**Ppip5k2, Inositol hexakisphosphate and diphosphoinositol-pentakisphosphate kinase 2, Mus musculus**

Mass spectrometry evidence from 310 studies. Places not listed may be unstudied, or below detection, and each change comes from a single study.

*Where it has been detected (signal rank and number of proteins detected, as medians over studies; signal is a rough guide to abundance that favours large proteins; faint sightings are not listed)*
MH22a cells; no. 960 of 6300 (1 study)
MIN6 cells; no. 1200 of 8300 (1 study)
heart left ventricle; no. 950 of 4700 (2 studies, 800 to 1100)
activated CD4+ T cells; no. 960 of 4600 (2 studies, 720 to 1200)
Hepa 1-6 cells; no. 1300 of 7800 (1 study)
quadriceps muscle; no. 880 of 3100 (1 study)
late 2-cell embryo; no. 1200 of 5200 (2 studies, 1100 to 1300)
primary neurons; no. 1600 of 9200 (1 study)
naive CD4+ T cells; no. 1100 of 4200 (2 studies, 1100 to 1200)
late 1-cell embryo; no. 1300 of 5200 (2 studies, 1300 to 1400)
lymph node T cells; no. 1600 of 7000 (1 study)
MII oocytes; no. 1400 of 5200 (2 studies, 1400 to 1500)
nucleus pulposus; no. 1300 of 4300 (1 study)
B cells; no. 1900 of 6800 (2 studies, 810 to 2900)
blood myeloid cells; no. 1800 of 6000 (1 study)
B16-F10 cells; no. 2000 of 7400 (1 study)
right ventricle; no. 1600 of 4800 (4 studies, 1300 to 2300)
8-cell embryo; no. 1500 of 3900 (2 studies, 1300 to 1600)
CD4+ T cells; no. 2000 of 7200 (4 studies, 1600 to 4100)
embryo head; no. 2100 of 7400 (1 study)
blood basophils; no. 1500 of 3700 (1 study)
embryo; no. 1800 of 5400 (2 studies, 1600 to 2000)
lens fiber cells; no. 1200 of 2300 (1 study)
left ventricle; no. 1800 of 4700 (6 studies, 1400 to 2600)
mini-oocytes; no. 2100 of 6000 (1 study)
AML12 cells; no. 1700 of 4100 (3 studies, 1400 to 1800)
pluripotent stem cells; no. 2300 of 7000 (1 study)
lens; no. 1500 of 3100 (2 studies, 1200 to 1900)
C2C12 cells; no. 2400 of 7200 (1 study)
blood progenitor cells; no. 2600 of 8300 (1 study)
neural stem cells; no. 2200 of 6200 (2 studies, 2100 to 2300)
LM3 cells; no. 2100 of 5800 (1 study)
left atrium; no. 2100 of 5300 (2 studies, 2000 to 2100)
intestinal epithelial cells; no. 2400 of 7300 (1 study)
cardiomyocytes; no. 2200 of 5800 (2 studies, 1100 to 3300)
bone marrow-derived macrophages; no. 2400 of 6400 (4 studies, 2000 to 3400)
right atrium; no. 2200 of 5500 (2 studies, 2100 to 2400)
cortical neurons (Mus musculus with West Nile virus); no. 2100 of 4800 (1 study)
activated splenocytes; no. 2100 of 5000 (1 study)
intestinal organoids; no. 2200 of 5300 (2 studies)
retinal progenitor cells; no. 2100 of 4700 (1 study)
iKras PDAC cells; no. 2200 of 5100 (1 study)
small intestine; no. 2400 of 6000 (2 studies, 2200 to 2500)
oocytes; no. 1900 of 3700 (3 studies, 1800 to 2900)
activated B cells; no. 2700 of 7800 (2 studies, 2100 to 3300)
head; no. 2400 of 5800 (1 study)
full-grown oocytes; no. 1900 of 3800 (2 studies, 1900 to 2000)
LLC cells; no. 2300 of 5500 (1 study)
sciatic nerve; no. 2600 of 6700 (4 studies, 1600 to 3500)
1-cell embryo; no. 1600 of 2500 (1 study)
anterior presomitic mesoderm; no. 2800 of 7500 (1 study)
heart; no. 2200 of 4400 (21 studies, middle half 1600 to 2700)
blastocyst; no. 2400 of 5200 (2 studies, 1900 to 2800)
spinal cord; no. 2400 of 5400 (2 studies, 2000 to 2800)
Th2 cells; no. 2800 of 7200 (2 studies, 2500 to 3100)
jejunum; no. 2900 of 7600 (2 studies, 2400 to 3400)
lung fibroblasts; no. 2800 of 7100 (1 study)
somites; no. 2900 of 7500 (1 study)
podocytes; no. 2900 of 7400 (1 study)
N9 microglia; no. 2700 of 6300 (1 study)
posterior presomitic mesoderm; no. 2900 of 7400 (1 study)
colon (Mus musculus with Citrobacter rodentium); no. 2400 of 4700 (1 study)
liver; no. 2600 of 5600 (55 studies, middle half 2200 to 3300)
colon epithelial cells; no. 2900 of 6800 (3 studies, 2100 to 3200)
hepatocytes; no. 3100 of 7700 (2 studies, 2200 to 3900)
ileum; no. 2800 of 6100 (1 study)
kidney glomerulus; no. 3300 of 8800 (1 study)
spinal cord macrophages; no. 3300 of 8400 (1 study)
Ba/F3 cells; no. 2600 of 5300 (2 studies, 2100 to 3100)
immortalized bone marrow-derived macrophages; no. 2600 of 5100 (3 studies, 2000 to 3400)
BMA3.1A7 cells; no. 2700 of 5500 (1 study)
midbrain; no. 2600 of 5100 (1 study)
KPK cells; no. 2200 of 3700 (1 study)
pancreatic islets; no. 3100 of 7200 (4 studies, 3000 to 3900)
heart infarct border zone; no. 2000 of 2900 (1 study)
Hoxb8 progenitor cells; no. 2500 of 4800 (1 study)
cortical neurons; no. 2900 of 6200 (4 studies, 2300 to 3600)
distal colon; no. 2900 of 6000 (1 study)
spleen B cells; no. 2900 of 5900 (2 studies, 2600 to 3200)
NSC-34 cells; no. 3000 of 6300 (1 study)
IMG microglial cells; no. 3300 of 7700 (2 studies, 2900 to 3700)
AML cells; no. 2800 of 5600 (1 study)
colon; no. 3300 of 7500 (5 studies, 2100 to 4900)
proximal colon; no. 2900 of 5900 (1 study)
Paneth cells (Mus musculus with Salmonella enterica); no. 2600 of 4600 (1 study)
embryonic stem cells; no. 2700 of 5100 (20 studies, middle half 2400 to 3100)
Hoxb8-derived neutrophils; no. 2400 of 3900 (1 study)
bone marrow neutrophils; no. 2600 of 4200 (1 study)
Paneth cells; no. 2700 of 4600 (1 study)
small intestine epithelium; no. 2700 of 4900 (1 study)
Th17 cells; no. 3100 of 6000 (1 study)
CD8+ T cells; no. 3300 of 6800 (10 studies, middle half 2900 to 3600)
naive CD8+ T cells; no. 2700 of 4700 (2 studies, 2400 to 3100)
NIH-3T3 cells; no. 3300 of 6800 (2 studies, 3100 to 3500)
preosteoclasts; no. 3000 of 5600 (1 study)
neocortex; no. 2900 of 5100 (1 study)
RAW264.7 cells; no. 3100 of 5700 (2 studies, 2900 to 3200)
γδT17 cells; no. 3200 of 6100 (1 study)
pancreas; no. 3500 of 7400 (2 studies, 3400 to 3600)
MutuDC cells; no. 3300 of 6400 (1 study)
microglia; no. 3300 of 6700 (4 studies, 3300 to 3500)
glomeruli; no. 4100 of 9700 (1 study)
spleen; no. 3700 of 8200 (6 studies, 2600 to 4800)
KP-1 cells; no. 2500 of 3600 (1 study)
preMegE bone marrow progenitors; no. 2700 of 4200 (1 study)
embryonic fibroblasts; no. 3400 of 6800 (10 studies, middle half 3100 to 3800)
liver sinusoidal endothelial cells; no. 3400 of 6500 (1 study)
kidney; no. 3600 of 7400 (6 studies, 2900 to 5500)
CGR8 cells; no. 3300 of 6000 (1 study)
T cells; no. 3200 of 5700 (2 studies, 2500 to 4000)
lineage-negative bone marrow cells; no. 2700 of 4000 (1 study)
round spermatids; no. 3400 of 6100 (2 studies, 2700 to 4100)
E0771 cells; no. 3400 of 6000 (1 study)
BV-2 cells; no. 3500 of 6200 (3 studies, 3300 to 4500)
large intestine; no. 3800 of 7300 (1 study)
gastruloids; no. 3200 of 5000 (1 study)
lung neutrophils; no. 2900 of 4200 (1 study)
Hoxb8-derived macrophages; no. 3200 of 5100 (2 studies, 2900 to 3500)
natural killer cells; no. 3100 of 4600 (1 study)
gastric epithelial cells; no. 3000 of 4400 (1 study)
calvarial osteoblasts; no. 3200 of 4800 (1 study)
cardiac outflow tract; no. 3600 of 6200 (1 study)
J774A.1 cells; no. 3500 of 5900 (1 study)
intestine; no. 4000 of 7600 (3 studies, 1500 to 5100)
kidney tubules; no. 3600 of 6100 (2 studies)
striatum; no. 3900 of 7200 (4 studies, 3200 to 5000)
bone marrow; no. 4000 of 7600 (2 studies, 2700 to 5400)
thalamus; no. 4400 of 8800 (1 study)
lung tumor; no. 3500 of 5500 (1 study)
mast cells; no. 3900 of 6600 (1 study)
lung; no. 4200 of 7900 (7 studies, 2700 to 5400)
MEF cells; no. 3400 of 5100 (1 study)
fibroblasts; no. 4300 of 7900 (1 study)
paw skin; no. 4000 of 6900 (2 studies)
lung adenocarcinoma cells; no. 3600 of 5500 (1 study)
ML-1 cells; no. 4000 of 7000 (1 study)
spermatocytes; no. 4000 of 7000 (1 study)
immortalized macrophages; no. 3400 of 4900 (1 study)
pancreatic cancer cells; no. 4100 of 7100 (1 study)
tenocytes; no. 3900 of 6200 (1 study)
thymus; no. 4400 of 7900 (2 studies, 4100 to 4700)
B16 cells; no. 3700 of 5600 (1 study)
hematopoietic progenitor cells; no. 4000 of 6600 (1 study)
pancreatic cancer organoids; no. 3600 of 5100 (1 study)
dorsal root ganglion; no. 4400 of 7900 (3 studies, 2100 to 4600)
cortical astrocytes; no. 4100 of 6500 (1 study)
cytotoxic T cells; no. 4200 of 6800 (3 studies, 4100 to 4400)
brain; no. 4500 of 7700 (8 studies, middle half 3500 to 5400)
small cell lung cancer cells; no. 4000 of 5700 (1 study)
testis; no. 4700 of 7800 (4 studies, 3300 to 5800)
forearm bone; no. 4300 of 6400 (1 study)
hepatoma cells; no. 5000 of 8600 (1 study)
stomach; no. 4800 of 7700 (2 studies, 4000 to 5500)
peritoneal macrophages; no. 4700 of 6800 (1 study)
bone marrow inflammatory monocytes; no. 4600 of 6700 (1 study)
spinal cord stem cell cultures; no. 5100 of 7700 (1 study)
forebrain; no. 5300 of 7600 (1 study)
cerebral cortex; no. 5900 of 8600 (1 study)

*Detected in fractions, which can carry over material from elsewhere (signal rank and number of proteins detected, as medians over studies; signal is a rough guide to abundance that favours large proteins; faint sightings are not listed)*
liver, mitochondria; no. 470 of 2000 (1 study)
heart left ventricle, soluble fraction; no. 1000 of 5500 (1 study)
embryonic stem cells, chromatin; no. 1300 of 7900 (1 study)
brain and spinal cord, myelin; no. 1100 of 4400 (1 study)
liver, post-nuclear supernatant; no. 1100 of 3800 (1 study)
brain endothelial cells, extracellular vesicles; no. 1400 of 4900 (1 study)
C2C12 cells, cytoplasm; no. 2100 of 6900 (1 study)
bone marrow, cytoplasm; no. 2200 of 7300 (1 study)

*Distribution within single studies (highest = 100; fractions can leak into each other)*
right ventricle 100, left ventricle 73, left atrium 38, right atrium 30
liver 100, brain 53, kidney 37
small intestine 100, bone marrow 98, spleen 80, heart 68, down to subcutaneous white adipose tissue 32
tectum 100, striatum 56, olfactory bulb 52, septum 47, down to hippocampus 39

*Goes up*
mouse embryonic fibroblasts and early iPSC colonies during reprogramming with Yamanaka factors | day 3 vs day 0 of reprogramming, wild-type | 1.5× (n=3)
mouse embryonic stem cells (E14TG2a) differentiated towards epiblast-like cells | 72 h of epiblast-like cell induction vs untreated | 1.6× (n=4)
immortalized bone-marrow-derived macrophages from mice | Pam3CSK4 priming then transfected Kdo2-lipid A vs untreated | 1.9× (n=3)
immortalized bone-marrow-derived macrophages from mice | Pam3CSK4 priming then transfected lipid IVa vs untreated | 1.6× (n=3)
oocytes isolated from mouse ovaries | postnatal day 5 vs day 2 | 1.6× (n=6)
testis of six-week-old male C57 mice | NHWD870 (4 mg/kg, 3 weeks) vs untreated | 1.4× (n=3)

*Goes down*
primary B cells from mouse lymph nodes, activated in culture | LPS + IL-4 stimulation vs naive | 1.6× (n=3)
primary B cells from mouse lymph nodes | activated vs naive | 1.6× (n=3)
CD19+ B cells sorted from lymph nodes of adult C57BL/6 mice | LPS and IL-4 (24 h) vs naive | 1.5× (n=3)
brain of C57BL/6J mice | 4 weeks vs 1 week of age | 1.5× (n=9)
EpCAM+ colonic epithelial cells sorted from distal colon of C57BL/6 mice | wild-type C. rodentium-attached cells (6 dpi) vs uninfected | 1.3× (n=3)
EpCAM+ colonic epithelial cells sorted from distal colon of C57BL/6 mice | CRM12 C. rodentium-attached cells (6 dpi) vs uninfected | 1.4× (n=3)
cultured mouse cells with mutant ZNG1 vs cultured mouse cells with wild-type ZNG1 | ZNG1 mutant vs wild type, both with Beng50 | 1.6× (n=4)
mouse embryonic fibroblasts and early iPSC colonies during reprogramming with Yamanaka factors | CYLD-deficient vs wild-type, day 3 of reprogramming | 1.6× (n=3)
mouse embryonic fibroblasts and early iPSC colonies during reprogramming with Yamanaka factors | CYLD-deficient vs wild-type, day 4 of reprogramming | 1.6× (n=3)
immortalized mouse embryonic fibroblasts | Clpp knockout vs control, both with non-targeting siRNA | quantified only in control (n=3)
immortalized mouse embryonic fibroblasts | Clpp knockout plus Lonp1 knockdown vs control | quantified only in control (n=3)
heart tissue of mice | heterozygous Chchd10 mutant knock-in vs wild type | 1.4× (n=4)
heart of young mice | cardiac-specific Cox10 knockout vs wild type | 1.8× (n=5)
hearts of mice | AAV wild-type Rbm20 vs PBS, in wild-type mice | 1.7× (n=4)
hearts of mice | Rbm20-R636Q homozygous (DCM) vs wild type, both given PBS | 1.9× (n=4)
kidney of C57BL/6J mice | 4 weeks vs 1 week of age | 1.5× (n=10)
liver of C57BL/6N-background mice | Apc/Smad4 intestinal cancer cachexia vs wild-type littermates, females | 1.6× (n=2)
liver of C57BL/6N-background mice | Apc/Smad4 intestinal cancer cachexia vs wild-type littermates, males | 1.4× (n=2)
right ventricle of mice | Pkp2 conditional knockout vs control | 1.5× (n=5)

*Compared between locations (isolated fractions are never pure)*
Mus musculus | kidney vs brain | 1.3× lower (n=2)
heart tissue of mice | left atrium vs left ventricle | 1.8× lower (n=3)
Mus musculus | liver vs brain | 1.9× higher (n=2)
heart tissue of mice | right atrium vs right ventricle | 3.2× lower (n=3)

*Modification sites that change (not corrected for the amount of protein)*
S1066 phosphorylation (Q6ZQB6): left ventricle tissue of adult mice | enalapril and metoprolol vs saline, in sham-operated mice | 3.1× lower (n=6)
S1066 phosphorylation (Q6ZQB6): isolated pancreatic islets of mice | norepinephrine (30 min) vs untreated | 1.4× lower (n=3)
S44 phosphorylation (Q6ZQB6): mouse 3T3-L1 adipocytes differentiated in culture | TNF vs untreated, both unstimulated | 1.9× lower (n=4)
S44 phosphorylation (Q6ZQB6): mouse Ba/F3 pro-B cells expressing JAK2 | JAK2 V617F vs wild-type JAK2, both untreated | quantified only in V617F untreated (n=4)
S44 phosphorylation (Q6ZQB6): quiescent primary lung fibroblasts from mice, grown to confluence in culture | 32 °C vs 37 °C, both in 350 mOsm/l medium | 1.4× higher (n=2)
S498 and/or S499 phosphorylation (Q6ZQB6): mouse Ba/F3 pro-B cells expressing JAK2 | JAK2 V617F vs wild-type JAK2, both untreated | 5.9× higher (n=4)
S499 phosphorylation (Q6ZQB6): quiescent primary lung fibroblasts from mice, grown to confluence in culture | 32 °C vs 37 °C, both in 350 mOsm/l medium | 1.5× higher (n=2)
S510 phosphorylation (Q6ZQB6): quiescent primary lung fibroblasts from mice, grown to confluence in culture | 450 mOsm/l medium vs 350 mOsm/l control, both at 37 °C | 1.3× lower (n=2)
T1071 phosphorylation (Q6ZQB6): mouse embryonic stem cells grown in SILAC medium | cisplatin (5 µM, 4 h) vs untreated | 6.6× lower (n=6)
Y1070 phosphotyrosine (Q6ZQB6): mouse NMuMG mammary epithelial cells stably expressing the indicated construct | Fgfr2 lacking exon 18 vs full-length Fgfr2 | 2.5× lower (n=3)